TG 14:0_16:1_17:1

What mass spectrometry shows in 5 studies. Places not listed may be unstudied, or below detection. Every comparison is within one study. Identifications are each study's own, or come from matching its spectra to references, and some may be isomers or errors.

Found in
  17CM98 cells (Canis lupus familiaris)  1 study
  Abram cells (Canis lupus familiaris)  1 study
  Angus cells (Canis lupus familiaris)  1 study
  Bliley cells (Canis lupus familiaris)  1 study
  C2 cells (Canis lupus familiaris)  1 study
  CML10C2 cells (Canis lupus familiaris)  1 study
  CML6M cells (Canis lupus familiaris)  1 study
  CMT12 cells (Canis lupus familiaris)  1 study
  CMT27 cells (Canis lupus familiaris)  1 study
  Cindy-HSA cells (Canis lupus familiaris)  1 study
  D17 cells (Canis lupus familiaris)  1 study
  DH82 cells (Canis lupus familiaris)  1 study
  Den-HSA cells (Canis lupus familiaris)  1 study
  Gracie cells (Canis lupus familiaris)  1 study
  HMPOS cells (Canis lupus familiaris)  1 study
  Jones cells (Canis lupus familiaris)  1 study
  Kinsey cells (Canis lupus familiaris)  1 study
  McKinley cells (Canis lupus familiaris)  1 study
  Moresco cells (Canis lupus familiaris)  1 study
  Nike cells (Canis lupus familiaris)  1 study
  OS24 cells (Canis lupus familiaris)  1 study
  OSA8 cells (Canis lupus familiaris)  1 study
  PARKS cells (Canis lupus familiaris)  1 study
  SB cells (Canis lupus familiaris)  1 study
  STSA-1 cells (Canis lupus familiaris)  1 study
  Tyler1 cells (Canis lupus familiaris)  1 study
  Tyler2 cells (Canis lupus familiaris)  1 study
  Yamane cells (Canis lupus familiaris)  1 study
  HEK293 cells (Homo sapiens)  1 study
  HCT116 spheroids (Homo sapiens)  1 study
  HT-29 spheroids (Homo sapiens)  1 study
  MIA PaCa-2 cells (Homo sapiens)  1 study
  PANC-1 cells (Homo sapiens)  1 study
  skeletal muscle (Mus musculus)  1 study
  liver (Mus musculus)  1 study
  liver tumor (Mus musculus)  1 study